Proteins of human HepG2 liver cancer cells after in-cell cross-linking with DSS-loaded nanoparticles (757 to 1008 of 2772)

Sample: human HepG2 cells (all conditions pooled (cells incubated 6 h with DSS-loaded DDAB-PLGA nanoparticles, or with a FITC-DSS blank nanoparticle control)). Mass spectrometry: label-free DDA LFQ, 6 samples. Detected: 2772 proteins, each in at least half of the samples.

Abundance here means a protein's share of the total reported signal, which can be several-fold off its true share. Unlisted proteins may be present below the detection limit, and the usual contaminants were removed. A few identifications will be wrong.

| rank | symbol | name | abundance (ppm) |
| --- | --- | --- | --- |
| 757 | ITPR1 | Inositol 1,4,5-trisphosphate-gated calcium channel ITPR1 | 180 |
| 758 | HMGA1 | High mobility group protein HMG-I/HMG-Y | 180 |
| 759 | LMNB2 | Lamin-B2 | 180 |
| 760 | SEC31A | Protein transport protein Sec31A | 180 |
| 761 | SRSF10 | Serine/arginine-rich splicing factor 10 | 180 |
| 762 | PSMD6 | 26S proteasome non-ATPase regulatory subunit 6 | 180 |
| 763 | RRP12 | RRP12-like protein | 180 |
| 764 | RPL36AL | Ribosomal protein eL42-like | 180 |
| 765 | EIF3M | Eukaryotic translation initiation factor 3 subunit M | 180 |
| 766 | DPM1 | Dolichol-phosphate mannosyltransferase subunit 1 | 180 |
| 767 | NDUFS2 | NADH dehydrogenase [ubiquinone] iron-sulfur protein 2, mitochondrial | 180 |
| 768 | SRPRA | Signal recognition particle receptor subunit alpha | 180 |
| 769 | CSNK2A1/CSNK2A3 | Casein kinase II subunit alpha | 180 |
| 770 | MSH6 | DNA mismatch repair protein Msh6 | 180 |
| 771 | BST2 | Bone marrow stromal antigen 2 | 180 |
| 772 | ANXA7 | Annexin A7 | 180 |
| 773 | DNM1L | Dynamin-1-like protein | 180 |
| 774 | INF2 | Inverted formin-2 | 180 |
| 775 | NDUFS3 | NADH dehydrogenase [ubiquinone] iron-sulfur protein 3, mitochondrial | 170 |
| 776 | CD59 | CD59 glycoprotein | 170 |
| 777 | ABCF1 | ATP-binding cassette sub-family F member 1 | 170 |
| 778 | SLC38A2 | Sodium-coupled neutral amino acid symporter 2 | 170 |
| 779 | ETF1 | Eukaryotic peptide chain release factor subunit 1 | 170 |
| 780 | TFG | Protein TFG | 170 |
| 781 | SNRPF | Small nuclear ribonucleoprotein F | 170 |
| 782 | SMU1 | WD40 repeat-containing protein SMU1 | 170 |
| 783 | STRAP | Serine-threonine kinase receptor-associated protein | 170 |
| 784 | RAD23B | UV excision repair protein RAD23 homolog B | 170 |
| 785 | DDX47 | Probable ATP-dependent RNA helicase DDX47 | 170 |
| 786 | SNRPB2 | U2 small nuclear ribonucleoprotein B'' | 170 |
| 787 | BLVRB | Flavin reductase (NADPH) | 170 |
| 788 | SLIRP | SRA stem-loop-interacting RNA-binding protein, mitochondrial | 170 |
| 789 | RECQL | ATP-dependent DNA helicase Q1 | 170 |
| 790 | U2SURP | U2 snRNP-associated SURP motif-containing protein | 170 |
| 791 | MARCKS | Myristoylated alanine-rich C-kinase substrate | 170 |
| 792 | SERPINB5 | Serpin B5 | 170 |
| 793 | POR | NADPH--cytochrome P450 reductase | 170 |
| 794 | LPCAT1 | Lysophosphatidylcholine acyltransferase 1 | 170 |
| 795 | HUWE1 | E3 ubiquitin-protein ligase HUWE1 | 170 |
| 796 | PPA2 | Inorganic pyrophosphatase 2, mitochondrial | 170 |
| 797 | YAP1 | Transcriptional coactivator YAP1 | 170 |
| 798 | TRA2B | Transformer-2 protein homolog beta | 170 |
| 799 | NACA | Nascent polypeptide-associated complex subunit alpha | 170 |
| 800 | UQCRH/UQCRHL | Cytochrome b-c1 complex subunit 6, mitochondrial | 170 |
| 801 | SMC4 | Structural maintenance of chromosomes protein 4 | 170 |
| 802 | MAP4 | Microtubule-associated protein 4 | 170 |
| 803 | ATP6V1B2 | V-type proton ATPase subunit B, brain isoform | 170 |
| 804 | PELP1 | Proline-, glutamic acid- and leucine-rich protein 1 | 170 |
| 805 | BTF3 | Transcription factor BTF3 | 170 |
| 806 | EIF4G2 | Eukaryotic translation initiation factor 4 gamma 2 | 170 |
| 807 | CYCS | Cytochrome c | 170 |
| 808 | DDX27 | Probable ATP-dependent RNA helicase DDX27 | 160 |
| 809 | WDR1 | WD repeat-containing protein 1 | 160 |
| 810 | BCLAF1 | Bcl-2-associated transcription factor 1 | 160 |
| 811 | RBM8A | RNA-binding protein 8A | 160 |
| 812 | EIF2AK2 | Interferon-induced, double-stranded RNA-activated protein kinase | 160 |
| 813 | ITGA2 | Integrin alpha-2 | 160 |
| 814 | AIMP1 | Aminoacyl tRNA synthase complex-interacting multifunctional protein 1 | 160 |
| 815 | PSMC3 | 26S proteasome regulatory subunit 6A | 160 |
| 816 | ZMPSTE24 | CAAX prenyl protease 1 homolog | 160 |
| 817 | MRPL12 | Large ribosomal subunit protein bL12m | 160 |
| 818 | TRIM29 | Tripartite motif-containing protein 29 | 160 |
| 819 | BOP1 | Ribosome biogenesis protein BOP1 | 160 |
| 820 | EIF6 | Eukaryotic translation initiation factor 6 | 160 |
| 821 | CDC73 | Parafibromin | 160 |
| 822 | PSMA2 | Proteasome subunit alpha type-2 | 160 |
| 823 | SEC13 | Protein SEC13 homolog | 160 |
| 824 | CDK1 | Cyclin-dependent kinase 1 | 160 |
| 825 | ACTL6A | Actin-like protein 6A | 160 |
| 826 | NUP107 | Nuclear pore complex protein Nup107 | 160 |
| 827 | PEBP1 | Phosphatidylethanolamine-binding protein 1 | 160 |
| 828 | TMED2 | Transmembrane emp24 domain-containing protein 2 | 160 |
| 829 | MSH2 | DNA mismatch repair protein Msh2 | 160 |
| 830 | AP2A1 | AP-2 complex subunit alpha-1 | 160 |
| 831 | BAZ1B | Tyrosine-protein kinase BAZ1B | 160 |
| 832 | CCDC47 | PAT complex subunit CCDC47 | 160 |
| 833 | NOMO2/NOMO3/NOMO1 | BOS complex subunit NOMO2 | 160 |
| 834 | P4HA1 | Prolyl 4-hydroxylase subunit alpha-1 | 160 |
| 835 | STAG2 | Cohesin subunit SA-2 | 160 |
| 836 | SEC11A | Signal peptidase complex catalytic subunit SEC11A | 160 |
| 837 | RAD50 | DNA repair protein RAD50 | 160 |
| 838 | OLA1 | Obg-like ATPase 1 | 160 |
| 839 | CHCHD3 | MICOS complex subunit MIC19 | 160 |
| 840 | GFPT1 | Glutamine--fructose-6-phosphate aminotransferase [isomerizing] 1 | 160 |
| 841 | ELOB | Elongin-B | 160 |
| 842 | TPM2 | Tropomyosin beta chain | 160 |
| 843 | NUP153 | Nuclear pore complex protein Nup153 | 160 |
| 844 | SLC25A24 | Mitochondrial adenyl nucleotide antiporter SLC25A24 | 160 |
| 845 | USP5 | Ubiquitin carboxyl-terminal hydrolase 5 | 160 |
| 846 | HSP90AB4P | Putative heat shock protein HSP 90-beta 4 | 160 |
| 847 | TPD52 | Tumor protein D52 | 160 |
| 848 | SIGMAR1 | Sigma non-opioid intracellular receptor 1 | 160 |
| 849 | PPP1R12A | Protein phosphatase 1 regulatory subunit 12A | 160 |
| 850 | SUCLA2 | Succinate--CoA ligase [ADP-forming] subunit beta, mitochondrial | 160 |
| 851 | OAS3 | 2'-5'-oligoadenylate synthase 3 | 160 |
| 852 | PNPT1 | Polyribonucleotide nucleotidyltransferase 1, mitochondrial | 150 |
| 853 | ACTR2 | Actin-related protein 2 | 150 |
| 854 | PDCD11 | Protein RRP5 homolog | 150 |
| 855 | TUBA4A | Tubulin alpha-4A chain | 150 |
| 856 | DDX6 | Probable ATP-dependent RNA helicase DDX6 | 150 |
| 857 | TMCO1 | Calcium load-activated calcium channel | 150 |
| 858 | AHSA1 | Activator of 90 kDa heat shock protein ATPase homolog 1 | 150 |
| 859 | HADH | Hydroxyacyl-coenzyme A dehydrogenase, mitochondrial | 150 |
| 860 | STEAP4 | Metalloreductase STEAP4 | 150 |
| 861 | PRPF6 | Pre-mRNA-processing factor 6 | 150 |
| 862 | EBP | 3-beta-hydroxysteroid-Delta(8),Delta(7)-isomerase | 150 |
| 863 | SMC2 | Structural maintenance of chromosomes protein 2 | 150 |
| 864 | SNRPC | U1 small nuclear ribonucleoprotein C | 150 |
| 865 | SUCLG1 | Succinate--CoA ligase [ADP/GDP-forming] subunit alpha, mitochondrial | 150 |
| 866 | CAT | Catalase | 150 |
| 867 | NCEH1 | Neutral cholesterol ester hydrolase 1 | 150 |
| 868 | HMGB2 | High mobility group protein B2 | 150 |
| 869 | MOGS | Mannosyl-oligosaccharide glucosidase | 150 |
| 870 | CSNK2B | Casein kinase II subunit beta | 150 |
| 871 | PABPC4 | Polyadenylate-binding protein 4 | 150 |
| 872 | PPP2CA/PPP2CB | Serine/threonine-protein phosphatase 2A catalytic subunit alpha isoform | 150 |
| 873 | SRP72 | Signal recognition particle subunit SRP72 | 150 |
| 874 | KIF5B | Kinesin-1 heavy chain | 150 |
| 875 | MRTO4 | mRNA turnover protein 4 homolog | 150 |
| 876 | CAVIN1 | Caveolae-associated protein 1 | 150 |
| 877 | LGALS3 | Galectin-3 | 150 |
| 878 | PICALM | Phosphatidylinositol-binding clathrin assembly protein | 150 |
| 879 | LAP3 | Cytosol aminopeptidase | 150 |
| 880 | XPO5 | Exportin-5 | 150 |
| 881 | SRP9 | Signal recognition particle 9 kDa protein | 150 |
| 882 | HPDL | 4-hydroxyphenylpyruvate dioxygenase-like protein | 150 |
| 883 | NPM3 | Nucleoplasmin-3 | 150 |
| 884 | IKBIP | Inhibitor of nuclear factor kappa-B kinase-interacting protein | 140 |
| 885 | ABCF2 | ATP-binding cassette sub-family F member 2 | 140 |
| 886 | TPM1 | Tropomyosin alpha-1 chain | 140 |
| 887 | PUM3 | Pumilio homolog 3 | 140 |
| 888 | PDLIM7 | PDZ and LIM domain protein 7 | 140 |
| 889 | PMPCA | Mitochondrial-processing peptidase subunit alpha | 140 |
| 890 | ALDH1B1 | Aldehyde dehydrogenase X, mitochondrial | 140 |
| 891 | EIF3K | Eukaryotic translation initiation factor 3 subunit K | 140 |
| 892 | MAGEB2 | Melanoma-associated antigen B2 | 140 |
| 893 | TSPO | Translocator protein | 140 |
| 894 | EIF3D | Eukaryotic translation initiation factor 3 subunit D | 140 |
| 895 | EIF4B | Eukaryotic translation initiation factor 4B | 140 |
| 896 | NCLN | BOS complex subunit NCLN | 140 |
| 897 | TAP1 | Antigen peptide transporter 1 | 140 |
| 898 | ATP6V1A | V-type proton ATPase catalytic subunit A | 140 |
| 899 | ARCN1 | Coatomer subunit delta | 140 |
| 900 | TIMM44 | Mitochondrial import inner membrane translocase subunit TIM44 | 140 |
| 901 | CCAR1 | Cell division cycle and apoptosis regulator protein 1 | 140 |
| 902 | TUBA1C | Tubulin alpha-1C chain | 140 |
| 903 | DYNLL1/DYNLL2 | Dynein light chain 1, cytoplasmic | 140 |
| 904 | RALA | Ras-related protein Ral-A | 140 |
| 905 | DAD1 | Dolichyl-diphosphooligosaccharide--protein glycosyltransferase subunit DAD1 | 140 |
| 906 | CNP | 2',3'-cyclic-nucleotide 3'-phosphodiesterase | 140 |
| 907 | UBQLN1 | Ubiquilin-1 | 140 |
| 908 | TMEM33 | Transmembrane protein 33 | 140 |
| 909 | PSMC4 | 26S proteasome regulatory subunit 6B | 140 |
| 910 | RPS29 | Small ribosomal subunit protein uS14 | 140 |
| 911 | GRWD1 | Glutamate-rich WD repeat-containing protein 1 | 140 |
| 912 | CORO1C | Coronin-1C | 140 |
| 913 | AK1 | Adenylate kinase isoenzyme 1 | 140 |
| 914 | RPL7L1 | Ribosomal protein uL30-like | 130 |
| 915 | RPA1 | Replication protein A 70 kDa DNA-binding subunit | 130 |
| 916 | GNB1 | Guanine nucleotide-binding protein G(I)/G(S)/G(T) subunit beta-1 | 130 |
| 917 | AFG3L2 | Mitochondrial inner membrane m-AAA protease component AFG3L2 | 130 |
| 918 | HK1 | Hexokinase-1 | 130 |
| 919 | ANXA11 | Annexin A11 | 130 |
| 920 | WDR43 | WD repeat-containing protein 43 | 130 |
| 921 | EPB41L2 | Band 4.1-like protein 2 | 130 |
| 922 | ATP5MG | ATP synthase F(0) complex subunit g, mitochondrial | 130 |
| 923 | PPT1 | Palmitoyl-protein thioesterase 1 | 130 |
| 924 | AP1B1 | AP-1 complex subunit beta-1 | 130 |
| 925 | TBRG4 | FAST kinase domain-containing protein 4 | 130 |
| 926 | STT3B | Dolichyl-diphosphooligosaccharide--protein glycosyltransferase subunit STT3B | 130 |
| 927 | GRPEL1 | GrpE protein homolog 1, mitochondrial | 130 |
| 928 | RAD21 | Double-strand-break repair protein rad21 homolog | 130 |
| 929 | TCERG1 | Transcription elongation regulator 1 | 130 |
| 930 | TMED4 | Transmembrane emp24 domain-containing protein 4 | 130 |
| 931 | GMPS | GMP synthase [glutamine-hydrolyzing] | 130 |
| 932 | PSPC1 | Paraspeckle component 1 | 130 |
| 933 | XPOT | Exportin-T | 130 |
| 934 | NUP85 | Nuclear pore complex protein Nup85 | 130 |
| 935 | DDX24 | ATP-dependent RNA helicase DDX24 | 130 |
| 936 | MGST3 | Glutathione S-transferase 3, mitochondrial | 130 |
| 937 | KPNA2 | Importin subunit alpha-1 | 130 |
| 938 | NSDHL | Sterol-4-alpha-carboxylate 3-dehydrogenase, decarboxylating | 130 |
| 939 | ATP5F1E/ATP5F1EP2 | ATP synthase F(1) complex subunit epsilon, mitochondrial | 130 |
| 940 | HTATIP2 | Protein HTATIP2 | 130 |
| 941 | ARL6IP5 | PRA1 family protein 3 | 130 |
| 942 | SEPTIN9 | Septin-9 | 130 |
| 943 | PSMD8 | 26S proteasome non-ATPase regulatory subunit 8 | 130 |
| 944 | SLC16A1 | Monocarboxylate transporter 1 | 130 |
| 945 | TSN | Translin | 130 |
| 946 | ZNF638 | Zinc finger protein 638 | 130 |
| 947 | RAE1 | mRNA export factor RAE1 | 130 |
| 948 | EMC1 | ER membrane protein complex subunit 1 | 120 |
| 949 | HLA-B | HLA class I histocompatibility antigen, B alpha chain | 120 |
| 950 | EIF1AX/EIF1AY | Eukaryotic translation initiation factor 1A, X-chromosomal | 120 |
| 951 | CBX5 | Chromobox protein homolog 5 | 120 |
| 952 | NIBAN2 | Protein Niban 2 | 120 |
| 953 | TUBB6 | Tubulin beta-6 chain | 120 |
| 954 | PDS5A | Sister chromatid cohesion protein PDS5 homolog A | 120 |
| 955 | DPY30 | Protein dpy-30 homolog | 120 |
| 956 | GLS | Glutaminase kidney isoform, mitochondrial | 120 |
| 957 | CTNND1 | Catenin delta-1 | 120 |
| 958 | ABCE1 | ATP-binding cassette sub-family E member 1 | 120 |
| 959 | HSPA4L | Heat shock 70 kDa protein 4L | 120 |
| 960 | WDR12 | Ribosome biogenesis protein WDR12 | 120 |
| 961 | PDCD6IP | Programmed cell death 6-interacting protein | 120 |
| 962 | ATP1B3 | Sodium/potassium-transporting ATPase subunit beta-3 | 120 |
| 963 | ACAD9 | Complex I assembly factor ACAD9, mitochondrial | 120 |
| 964 | NIP7 | 60S ribosome subunit biogenesis protein NIP7 homolog | 120 |
| 965 | CPSF6 | Cleavage and polyadenylation specificity factor subunit 6 | 120 |
| 966 | SERPINB6 | Serpin B6 | 120 |
| 967 | CTNNA1 | Catenin alpha-1 | 120 |
| 968 | DDX23 | Probable ATP-dependent RNA helicase DDX23 | 120 |
| 969 | S100A10 | Protein S100-A10 | 120 |
| 970 | ELOC | Elongin-C | 120 |
| 971 | ADGRE5 | Adhesion G protein-coupled receptor E5 | 120 |
| 972 | HNRNPH2 | Heterogeneous nuclear ribonucleoprotein H2 | 120 |
| 973 | SFXN3 | Sideroflexin-3 | 120 |
| 974 | PGD | 6-phosphogluconate dehydrogenase, decarboxylating | 120 |
| 975 | FAU | Ubiquitin-like FUBI-ribosomal protein eS30 fusion protein | 120 |
| 976 | PRMT5 | Protein arginine N-methyltransferase 5 | 120 |
| 977 | FKBP3 | Peptidyl-prolyl cis-trans isomerase FKBP3 | 120 |
| 978 | EIF3H | Eukaryotic translation initiation factor 3 subunit H | 120 |
| 979 | TICAM2/TMED7 | TIR domain-containing adapter molecule 2 | 120 |
| 980 | DNAJA1 | DnaJ homolog subfamily A member 1 | 120 |
| 981 | SAMM50 | Sorting and assembly machinery component 50 homolog | 120 |
| 982 | CAPZA1 | F-actin-capping protein subunit alpha-1 | 120 |
| 983 | CTTN | Src substrate cortactin | 120 |
| 984 | SLC25A22 | Mitochondrial glutamate carrier 1 | 120 |
| 985 | ATRIP | ATR-interacting protein | 120 |
| 986 | PDCD10 | Programmed cell death protein 10 | 120 |
| 987 | IPO9 | Importin-9 | 120 |
| 988 | IFI16 | Gamma-interferon-inducible protein 16 | 120 |
| 989 | GSN | Gelsolin | 120 |
| 990 | MRPL14 | Large ribosomal subunit protein uL14m | 120 |
| 991 | WBP11 | WW domain-binding protein 11 | 120 |
| 992 | KPNA1 | Importin subunit alpha-5 | 120 |
| 993 | L1CAM | Neural cell adhesion molecule L1 | 120 |
| 994 | AAAS | Aladin | 120 |
| 995 | ALDH2 | Aldehyde dehydrogenase, mitochondrial | 120 |
| 996 | GSPT1/GSPT2 | Eukaryotic peptide chain release factor GTP-binding subunit ERF3A | 120 |
| 997 | SLC38A1 | Sodium-coupled neutral amino acid symporter 1 | 120 |
| 998 | NOC2L | Nucleolar complex protein 2 homolog | 110 |
| 999 | TMEM109 | Voltage-gated monoatomic cation channel TMEM109 | 110 |
| 1000 | IGF2R | Cation-independent mannose-6-phosphate receptor | 110 |
| 1001 | TTLL12 | Tubulin--tyrosine ligase-like protein 12 | 110 |
| 1002 | PTMA | Prothymosin alpha | 110 |
| 1003 | TRIP13 | Pachytene checkpoint protein 2 homolog | 110 |
| 1004 | CTBP2 | C-terminal-binding protein 2 | 110 |
| 1005 | NAA15 | N-alpha-acetyltransferase 15, NatA auxiliary subunit | 110 |
| 1006 | ACTR3 | Actin-related protein 3 | 110 |
| 1007 | VPS29 | Vacuolar protein sorting-associated protein 29 | 110 |
| 1008 | LASP1 | LIM and SH3 domain protein 1 | 110 |